Caenorhabditis elegans hil-5 (Histone H1.5) [O01833]

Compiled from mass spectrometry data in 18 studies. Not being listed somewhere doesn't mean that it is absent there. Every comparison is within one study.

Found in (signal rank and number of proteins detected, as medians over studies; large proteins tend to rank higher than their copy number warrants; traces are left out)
• gonad  #330 of 2500 (1 study)
• L4 larva  #900 of 6000 (1 study)
• whole body  #1200 of 5100 (5 studies, 1000 to 3700)
• adult worm  #820 of 2100 (1 study)
• whole organism  #1400 of 4500 (5 studies, 590 to 2200)
• young adult  #1700 of 5200 (2 studies, 520 to 2900)
• whole animal  #1800 of 5000 (3 studies, 780 to 1900)

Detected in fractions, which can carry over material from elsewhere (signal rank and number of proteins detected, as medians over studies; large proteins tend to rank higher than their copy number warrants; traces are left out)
• whole animal, polysomes  #710 of 2900 (1 study)
• whole animal, insoluble fraction  #860 of 3900 (1 study)
• L4 larva, mitochondria  #1100 of 5900 (1 study)

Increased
• single whole adult Caenorhabditis elegans worms; adult day 10 vs adult day 5: 3.6× (n=10)

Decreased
• single whole adult Caenorhabditis elegans worms; adult day 5 vs adult day 1: 4.5× (n=11)
• single whole aged Caenorhabditis elegans worms; mobility class C vs mobility class B: 1.7× (n=10)
• insoluble protein aggregates from Caenorhabditis elegans; day 6 vs day 0, wild type: 5× (n=3)
• whole adult C. elegans worms; day 5 vs day 1 of adulthood, wild type: 5× (n=4)
• whole adult C. elegans worms; day 15 vs day 1 of adulthood, wild type: 3.8× (n=4)
• whole adult Caenorhabditis elegans worms fed E. coli HT115; adult day 12 vs adult day 2, both control RNAi: 1.7× (n=5)

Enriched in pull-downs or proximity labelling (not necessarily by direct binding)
• GFP-Trap pull-downs from mitochondrial fractions of Caenorhabditis elegans day 1 adults; mitoUFD pull-down vs mitoGFP control pull-down: quantified only in mitoUFD bait (n=4)

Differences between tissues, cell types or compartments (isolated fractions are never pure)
• Caenorhabditis elegans; gonad vs intestine, tissue pooled from five worms: 7.5× higher (n=4)